# Mycolicibacterium smegmatis Uncharacterized protein MSMEG_2731/MSMEI_2664 (MSMEG_2731) [A0QVX6]

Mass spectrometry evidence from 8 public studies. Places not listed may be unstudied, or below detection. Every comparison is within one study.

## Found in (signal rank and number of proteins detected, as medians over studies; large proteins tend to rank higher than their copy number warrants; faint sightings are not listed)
cultured cells; #290 of 2800 (7 studies, 120 to 500)

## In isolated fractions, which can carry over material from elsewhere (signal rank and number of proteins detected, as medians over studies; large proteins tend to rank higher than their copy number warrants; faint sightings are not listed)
cultured cells, soluble fraction; #270 of 1600 (1 study)
cultured cells, ribosomes; #370 of 3100 (1 study)